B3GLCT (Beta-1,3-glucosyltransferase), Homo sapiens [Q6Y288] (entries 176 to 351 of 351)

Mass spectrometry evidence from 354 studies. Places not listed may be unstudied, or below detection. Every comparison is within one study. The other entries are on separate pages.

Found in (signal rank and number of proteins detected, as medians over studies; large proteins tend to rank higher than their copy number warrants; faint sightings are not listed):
- LPS141 cells [no. 4500 of 8200 (1 study)]
- HFFF2 cells [no. 4100 of 6700 (1 study)]
- SNU-C5 cells (Homo sapiens with Escherichia coli) [no. 4800 of 9100 (1 study)]
- SKOV3-IP1 cells [no. 4000 of 6300 (1 study)]
- KYSE-270 cells [no. 4600 of 8300 (1 study)]
- lymphoma cell lines [no. 4900 of 9100 (1 study)]
- metastatic pancreatic ductal adenocarcinoma tumor [no. 4300 of 7000 (1 study)]
- cardiac endothelial cells [no. 4700 of 8400 (1 study)]
- bronchial epithelial cells [no. 3800 of 5500 (1 study)]
- SNU-C5 cells [no. 4600 of 8000 (1 study)]
- placenta barrier model [no. 4300 of 7000 (1 study)]
- T24 cells [no. 4500 of 7700 (2 studies, 3600 to 5400)]
- valve interstitial cells [no. 4500 of 7600 (1 study)]
- COR-L24 cells [no. 4800 of 8500 (1 study)]
- MDA-MB-231 cells [no. 5000 of 9300 (2 studies, 4200 to 5900)]
- embryoid bodies [no. 5000 of 9000 (1 study)]
- Merkel cell carcinoma xenograft tumor (Homo sapiens with Mus musculus) [no. 5400 of 11000 (1 study)]
- induced pluripotent stem cells [no. 4700 of 7900 (2 studies, 3900 to 5400)]
- A549-ACE2 cells [no. 4200 of 6300 (1 study)]
- LS180 cells [no. 5500 of 11000 (1 study)]
- brain endothelial cells [no. 4900 of 8500 (1 study)]
- prostate cancer cells [no. 5200 of 9600 (1 study)]
- glioma stem cells [no. 4900 of 8500 (2 studies, 3900 to 5800)]
- induced neurons [no. 4600 of 7600 (3 studies, 4000 to 6200)]
- 22Rv1 cells [no. 4300 of 6700 (3 studies, 3600 to 5100)]
- A375 cells [no. 4200 of 6200 (3 studies, 3100 to 5300)]
- lung endothelial cells [no. 4900 of 8500 (1 study)]
- HepG2 cells [no. 4800 of 8200 (9 studies, middle half 3900 to 5200)]
- bone marrow mesenchymal stem cells [no. 4500 of 7100 (1 study)]
- HT-29 cells [no. 5100 of 9100 (3 studies, 4200 to 5200)]
- A2780 cells [no. 4600 of 7300 (1 study)]
- HUVEC [no. 5000 of 8900 (2 studies, 4800 to 5300)]
- osteosarcoma cells [no. 4500 of 7100 (1 study)]
- A549 cells [no. 4800 of 7900 (9 studies, middle half 4400 to 5500)]
- BLM cells [no. 4700 of 7700 (1 study)]
- PC-3 cells [no. 4900 of 8300 (2 studies, 4700 to 5100)]
- MCF-7 cells [no. 4700 of 7600 (6 studies, 3200 to 5900)]
- foreskin fibroblasts [no. 5200 of 9000 (1 study)]
- lung [no. 5400 of 9800 (2 studies, 4800 to 6100)]
- ovarian tumor [no. 5200 of 8900 (1 study)]
- kidney endothelial cells [no. 5100 of 8500 (1 study)]
- mesenchymal stem cells [no. 4800 of 7500 (1 study)]
- SU.86.86 cells [no. 5000 of 7900 (1 study)]
- Huh7 cells [no. 5300 of 9000 (4 studies, 5000 to 5700)]
- Ewing sarcoma cells [no. 4800 of 7300 (1 study)]
- Jurkat cells [no. 4900 of 7500 (6 studies, 2400 to 6000)]
- iPSC-derived neurons [no. 4900 of 7400 (2 studies, 4600 to 5100)]
- iPSC-derived retinal pigment epithelium [no. 4900 of 7600 (1 study)]
- SW620 cells [no. 5000 of 7900 (1 study)]
- NCI-H1975 cells [no. 5100 of 7900 (1 study)]
- H1299 cells [no. 4900 of 7500 (2 studies, 4700 to 5200)]
- T-REx-293 cells [no. 5400 of 8900 (1 study)]
- Flp-In T-REx 293 cells [no. 5200 of 8300 (1 study)]
- BT-549 cells [no. 5000 of 7500 (1 study)]
- colorectal tumor [no. 5700 of 10000 (1 study)]
- NCI-H2030 cells [no. 5100 of 7900 (1 study)]
- A549 cells (Homo sapiens with Influenza A virus) [no. 5400 of 8800 (2 studies, 5100 to 5800)]
- HEK293 Flp-In cells [no. 5300 of 8400 (1 study)]
- Calu-3 cells [no. 5000 of 7400 (1 study)]
- OVCAR-3 cells [no. 5500 of 8700 (2 studies, 4600 to 6400)]
- SK-MEL-28 cells [no. 6200 of 11000 (1 study)]
- SK-MEL-2 cells [no. 5500 of 8000 (1 study)]
- HCT116 cells [no. 6100 of 9900 (2 studies, 5800 to 6400)]
- LS1034 cells [no. 5400 of 7900 (1 study)]
- kidney tubular epithelial cells [no. 6000 of 9200 (1 study)]
- MIA PaCa-2 cells [no. 6000 of 8600 (1 study)]

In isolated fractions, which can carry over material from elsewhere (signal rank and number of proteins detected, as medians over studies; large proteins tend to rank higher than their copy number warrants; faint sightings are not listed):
- HEK293T cells, REEP5-positive ER membrane vesicles [no. 400 of 3700 (1 study)]
- metastatic melanoma tissue, extracellular vesicles [no. 670 of 6000 (1 study)]
- HEK293T cells, SEC61b-positive ER membrane vesicles [no. 380 of 1700 (1 study)]
- glioblastoma cells, mitochondria-associated membranes [no. 1800 of 7500 (1 study)]

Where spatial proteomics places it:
- endoplasmic reticulum [U2OS cells, Flp-In 293 cells, liver, HEK293 cells, SGBS adipocytes, THP-1 cells, iNeurons, CFBE41o- cells, A549 cells]

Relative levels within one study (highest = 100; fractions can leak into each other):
- bone cancer cell lines 100, biliary tract cancer cell lines 97, skin cancer cell lines 68, urinary tract cancer cells 67, down to haematopoietic and lymphoid cancer cell lines 25
- BT-549 cells 100, HCC1569 cells 83, HCC70 cells 80, LCC2 cells 73, down to SK-BR-3 cells 55
- BT-20 cells 100, HCC38 cells 74, HCC1143 cells 71, CAL-51 cells 59, down to T47D cells 27
- BT-549 cells 100, MDA-MB-453 cells 67, MDA-MB-468 cells 63, HCC1937 cells 58, down to HCC1599 cells 35
- COG-LL-394h cells 100, COG-LL-355h cells 95, DND-41 cells 87, KARPAS-45 cells 86, down to COG-LL-356h cells 24
- TT cells 100, COR-L24 cells 30, KYSE-270 cells 26, SU.86.86 cells 19
- RPE1 cells 100, U2OS cells 59, HEK293T cells 55, HCT116 cells 25
- fractions of HEK293T cells: REEP5-positive ER membrane vesicles 100, microsomes 16, whole 6
- fractions of HEK293T cells: SEC61b-positive ER membrane vesicles 100, microsomes 18, whole 6

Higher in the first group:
- osteogenic induction for 14 days vs growth medium (day 0), control shRNA cells — human ASC/TERT1 adipose-derived mesenchymal stem cells carrying a control shRNA vector — 1.8-fold (n=3)
- 1% O2 vs 20% O2 for 7 days — primary human coronary artery endothelial cells cultured for 7 days — 1.7-fold (n=5)
- cortical organoids (IDMA medium) vs undifferentiated iPSCs — 10-week cortical organoids differentiated from human induced pluripotent stem cells vs human induced pluripotent stem cells (UCLiOO017-A-1 line) — 5.2-fold (n=3)
- cortical organoids (BrainPhys medium) vs undifferentiated iPSCs — 10-week cortical organoids differentiated from human induced pluripotent stem cells vs human induced pluripotent stem cells (UCLiOO017-A-1 line) — 9.9-fold (n=3)
- Torin plus CK2 inhibitor vs Torin alone — cultured human cells (FamC set) — 1.3-fold (n=4)
- Torin plus ATR inhibitor vs Torin alone — cultured human cells (FamC set) — 1.3-fold (n=4)
- Torin plus ATR inhibitor vs Torin alone — cultured human cells (FamB set) — 1.4-fold (n=4)
- 30 days of differentiation vs undifferentiated stem cells — human neocortex-derived neuroepithelial stem cell cultures — 14-fold (n=3)
- 60 days of differentiation vs undifferentiated stem cells — human neocortex-derived neuroepithelial stem cell cultures — 19-fold (n=3)
- 90 days of differentiation vs undifferentiated stem cells — human neocortex-derived neuroepithelial stem cell cultures — 16-fold (n=3)
- 120 days of differentiation vs undifferentiated stem cells — human neocortex-derived neuroepithelial stem cell cultures — 6.6-fold (n=2)
- embryoid body differentiation vs undifferentiated stem cells — embryoid bodies differentiated from human H9 embryonic stem cells vs human H9 embryonic stem cells — 1.6-fold (n=3)
- doxycycline-induced EWSR1-FLI1 knockdown vs untreated — human EW-22 Ewing sarcoma cells with doxycycline-inducible EWSR1-FLI1 shRNA — 2.1-fold (n=3)
- doxycycline-induced EWSR1-FLI1 knockdown vs untreated — human EW-7 Ewing sarcoma cells with doxycycline-inducible EWSR1-FLI1 shRNA — 1.6-fold (n=3)
- YRDC knockdown vs control knockdown, both in high threonine medium — human GSC456 glioblastoma stem cells — 1.4-fold (n=4)
- chronic heat stress 39 °C for 4 days vs 37 °C, wild type — human HEK293T cells — 1.6-fold (n=3)
- venetoclax-azacitidine resistant subline vs parental — human HL-60 acute myeloid leukemia cells — 1.6-fold (n=4)
- narciclasine (24 h) vs DMSO — human HMC3 microglial cells — 1.6-fold (n=3)
- Torin2 (24 h) vs DMSO — human HMC3 microglial cells — 1.9-fold (n=3)
- miR-940 overexpression vs control pre-miR transfection — human HT-1080 fibrosarcoma cells — 1.5-fold (n=4)
- induced hepatocytes vs iPSCs, both control — induced hepatocytes differentiated from human iPSCs in culture vs human induced pluripotent stem cells — 1.7-fold (n=5)
- Ngn2-induced neurons (18 days) vs hiPSCs — human hiPSC-derived Ngn2-induced neurons vs human hiPSCs — 5.4-fold (n=2)
- day 2 vs day 0 of neuronal differentiation — H9 human embryonic stem cells differentiating into induced neurons by NGN2 induction — 1.6-fold (n=2)
- day 4 vs day 0 of neuronal differentiation — H9 human embryonic stem cells differentiating into induced neurons by NGN2 induction — 2-fold (n=2)
- day 6 vs day 0 of neuronal differentiation — H9 human embryonic stem cells differentiating into induced neurons by NGN2 induction — 2.7-fold (n=2)
- day 8 vs day 0 of neuronal differentiation — H9 human embryonic stem cells differentiating into induced neurons by NGN2 induction — 3.1-fold (n=2); this study has 3 more such comparisons
- ATG12 knockout vs wild type — human H9 embryonic stem cell-derived induced neurons at day 20 of differentiation — 1.9-fold (n=4)
- penta ER-phagy receptor knockout vs wild type — human H9 embryonic stem cell-derived induced neurons at day 20 of differentiation — 1.3-fold (n=4)
- day 7 of neuronal induction vs undifferentiated iPSCs — human iPSC-derived cells carrying doxycycline-inducible NGN2, cultured feeder-free — 3.4-fold (n=3)
- day 14 of neuronal induction vs undifferentiated iPSCs — human iPSC-derived cells carrying doxycycline-inducible NGN2, cultured feeder-free — 3.4-fold (n=3)
- iPSC-derived endothelial cells (day 21) vs undifferentiated iPSCs — human iPSC-derived endothelial cells vs human induced pluripotent stem cells — 3.4-fold (n=3)
- passage 0 vs day 17 of differentiation — human induced pluripotent stem cells differentiated into keratinocytes in culture — 2.1-fold (n=5)
- day 3 of neuronal differentiation vs undifferentiated iPSCs — human KOLF2.1J iPSCs differentiated into neurons in culture — 2.3-fold (n=5)
- day 4 of differentiation vs day 0 iPSCs — human Ff-I01 iPSCs differentiated into hepatocyte-like cells in 2D culture — 1.8-fold (n=2)
- day 7 of differentiation vs day 0 iPSCs — human Ff-I01 iPSCs differentiated into hepatocyte-like cells in 2D culture — 2.9-fold (n=3)
- day 9 of differentiation vs day 0 iPSCs — human Ff-I01 iPSCs differentiated into hepatocyte-like cells in 2D culture — 2.6-fold (n=3)
- day 11 of differentiation vs day 0 iPSCs — human Ff-I01 iPSCs differentiated into hepatocyte-like cells in 2D culture — 2.5-fold (n=3); this study has 3 more such comparisons
- day 34 vs day 22 of differentiation — kidney organoids differentiated from human induced pluripotent stem cells — 2.2-fold (n=3)
- co-culture with neural progenitor cells vs spheroids alone — human MCF-7 breast cancer cells FACS-sorted from 3D spheroids — 1.7-fold (n=4)
- long-term estrogen-deprived (LTED) vs parental, both serum-starved and unstimulated — human MCF7 breast cancer cells — 1.6-fold (n=3)
- tamoxifen-resistant (TAMR) vs parental, both serum-starved and unstimulated — human MCF7 breast cancer cells — 2-fold (n=3)
- long-term estrogen-deprived (LTED) cells in their own estrogen-free medium vs parental cells in normal medium — human MCF7 breast cancer cells — 1.6-fold (n=3)
- tamoxifen-resistant (TAMR) cells with 4-hydroxytamoxifen vs parental cells in normal medium — human MCF7 breast cancer cells — 1.8-fold (n=3)
- long-term estrogen deprivation vs parental regular medium — human MCF7 breast cancer cells — 1.9-fold (n=3)
- doxycycline-induced EWSR1-FLI1 knockdown vs untreated — human MHH-ES-1 Ewing sarcoma cells with doxycycline-inducible EWSR1-FLI1 shRNA — 1.5-fold (n=3)
- E14 (1 µM, 18 h) vs DMSO — human MM.1S multiple myeloma cells — 1.6-fold (n=4)
- 5 uM brequinar (7 days) vs DMSO — human PaTu-8902 pancreatic cancer cells — 1.4-fold (n=3)
- day 3 vs day 0 of neuronal induction, 2D culture — human ReNcell neural stem cells differentiated into neurons — 1.9-fold (n=2)
- day 8 vs day 0 of neuronal induction, 2D culture — human ReNcell neural stem cells differentiated into neurons — 2.3-fold (n=2)
- day 18 vs day 0 of neuronal induction, 2D culture — human ReNcell neural stem cells differentiated into neurons — 2.1-fold (n=2)
- day 3 vs day 0 of neuronal induction, 3D culture — human ReNcell neural stem cells differentiated into neurons — 1.4-fold (n=2); this study has 2 more such comparisons
- CDS2 knockout vs control sgRNA — human SK-MEL-2 melanoma cells — 1.9-fold (n=4)
- 4 days vs 0 min of differentiation — human pluripotent stem cells differentiating into cerebral organoids — 1.5-fold (n=4)
- 8 days vs 0 min of differentiation — human pluripotent stem cells differentiating into cerebral organoids — 1.6-fold (n=4)
- EZH2 inhibitor vs DMSO — human SU-DHL-6 diffuse large B cell lymphoma cells — 1.5-fold (n=4)
- DOT1L inhibitor plus EZH2 inhibitor vs DMSO — human SU-DHL-6 diffuse large B cell lymphoma cells — 1.7-fold (n=4)
- PMA-differentiated M0 macrophages vs undifferentiated THP-1 monocytes — PMA-differentiated human THP-1 macrophages vs human THP-1 cells — 1.6-fold (n=3)
- prostratin vs untreated — human U1 promonocytic cells latently infected with HIV-1 — 1.6-fold (n=3)
- DON plus prostratin vs untreated — human U1 promonocytic cells latently infected with HIV-1 — 1.5-fold (n=3)
- temozolomide for 6 days vs untreated — human U251 glioblastoma cells under continuous temozolomide treatment — 1.6-fold (n=5)

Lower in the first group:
- vemurafenib (24 h) vs untreated — human A375 melanoma cells — 1.5-fold (n=3)
- EBV infection (4 days) vs uninfected — primary B cells isolated from human peripheral blood and cultured — 3.2-fold (n=3)
- EBV infection (7 days) vs uninfected — primary B cells isolated from human peripheral blood and cultured — 2.3-fold (n=3)
- EBV infection (14 days) vs uninfected — primary B cells isolated from human peripheral blood and cultured — 2.4-fold (n=3)
- EBV infection (28 days) vs uninfected — primary B cells isolated from human peripheral blood and cultured — 4.3-fold (n=3)
- conversion into adipocyte-like cells vs non-converted fibroblasts — normal human dermal fibroblasts cultured in vitro — 4.9-fold (n=6)
- rosiglitazone vs solvent control — adipocytes differentiated in culture from stromal vascular fraction cells of human subcutaneous adipose tissue — 1.8-fold (n=7)
- 5 µM FRB56 vs untreated — patient-derived GNS166 glioma stem cells cultured as adherent neural stem cell cultures — 1.6-fold (n=4)
- ATP5MG-tFT expression vs no fusion protein — human HEK293 Flp-In T-REx cells — quantified only in no fusion (n=4)
- iPSC 201B7 vs parental dermal fibroblasts — human induced pluripotent stem cells 201B7 vs human dermal fibroblasts HDF1388 in culture — 3.8-fold (n=3)
- day 14 of neuronal differentiation vs undifferentiated iPSCs — human KOLF2.1J iPSCs differentiated into neurons in culture — 2.1-fold (n=5)
- chronic BRAF-inhibitor resistant vs parental, both DMSO-treated — human K029A melanoma cells — 2.2-fold (n=3)
- LNCaP prostate cancer cells vs benign RWPE-1 cells, both in MEM — human LNCaP prostate cancer cells vs human RWPE-1 benign prostate epithelial cells — 1.9-fold (n=3)
- PC3 prostate cancer cells vs benign RWPE-1 cells, both in MEM — human PC3 prostate cancer cells vs human RWPE-1 benign prostate epithelial cells — 1.8-fold (n=3)
- 10 µM TBBPA vs DMSO (4 days) — in vitro differentiated human SGBS adipocytes — 1.9-fold (n=4)
- 10 µM TBBPA vs DMSO (8 days) — in vitro differentiated human SGBS adipocytes — 3.3-fold (n=4)
- 10 µM TCBPA vs DMSO (8 days) — in vitro differentiated human SGBS adipocytes — 1.9-fold (n=4)
- MPP8 knockout vs non-targeting control — human SK-N-BE2 neuroblastoma cells expressing Cas9 — quantified only in NTC control (n=3)
- 500 nM decitabine vs untreated — human SKOV3-IP1 ovarian cancer cells — 1.7-fold (n=3)
- MZ1-resistant vs parental — human SUM159 breast cancer cells — 2.7-fold (n=4)

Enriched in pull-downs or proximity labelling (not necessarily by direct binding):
- 3xFLAG-AMBRA1 pull-down vs 3xFLAG alone, both with pevonedistat — anti-FLAG pull-downs from human BT-12 atypical teratoid rhabdoid tumor cells — quantified only in BT12 AMBRA1 inhibitor (n=5)
- 3xFLAG-AMBRA1 pull-down vs 3xFLAG alone — anti-FLAG pull-downs from human BT-16 atypical teratoid rhabdoid tumor cells — quantified only in BT16 AMBRA1 (n=5)
- 3xFLAG-AMBRA1 pull-down vs 3xFLAG alone, both with pevonedistat — anti-FLAG pull-downs from human BT-16 atypical teratoid rhabdoid tumor cells — quantified only in BT16 AMBRA1 inhibitor (n=5)
- 3xFLAG-AMBRA1 pull-down vs 3xFLAG alone, both with pevonedistat — anti-FLAG pull-downs from human CHLA-266 atypical teratoid rhabdoid tumor cells — quantified only in CHLA266 AMBRA1 inhibitor (n=5)
- GPER1-APEX2 proximity labelling vs APEX2-NES control — streptavidin pull-downs of biotinylated proteins from human HEK293T cells transiently expressing APEX2 fusion proteins — quantified only in GPER1-APEX2 (n=3)
- GPER1-APEX2 with estradiol vs APEX2-NES control — streptavidin pull-downs of biotinylated proteins from human HEK293T cells transiently expressing APEX2 fusion proteins — quantified only in GPER1-APEX2 + E2 (n=3)
- ER-tag anti-HA IP vs control-tag IP — human HEK293T cells expressing EMC3-mScarlet epitope-tag constructs — quantified only in ER IP (n=3)
- PRICKLE2 miniTurboID vs miniTurboID alone — streptavidin pull-downs of biotinylated proteins from human HEK293 T-REx cells expressing miniTurboID-V5 — 2.9-fold (n=5)

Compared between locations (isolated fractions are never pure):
- density fraction 4 (endo-lysosomal-enriched EVs) vs fraction 1 (plasma membrane-enriched EVs) — extracellular vesicles isolated by density gradient from postmortem brain tissue of individuals with Alzheimer's disease — 2.2-fold higher (n=8)
- density fraction 7 (mitochondria-enriched EVs) vs fraction 4 (endo-lysosomal-enriched EVs) — extracellular vesicles isolated by density gradient from postmortem brain tissue of individuals with Alzheimer's disease — 1.8-fold higher (n=8)
- membrane/organelle fraction vs cytosol, resting cells — Homo sapiens CD4+ T cells — 3.3-fold higher (n=3)
- microsomes vs cell lysate — human HEK293T cells expressing cleavable epitope-tagged REEP5 — 2.4-fold higher (n=3)
- microsomes vs cell lysate — human HEK293T cells expressing cleavable epitope-tagged SEC61b — 2.5-fold higher (n=3)
- hiPS cells vs HEK293 cells, both carrying inducible KRAB-dCas9 — Homo sapiens — 4.7-fold lower (n=3)
- nucleus vs whole cell input — human neural stem cells — 1.8-fold lower (n=4)
- nucleus vs cytosol — human neural stem cells — 1.8-fold lower (n=4)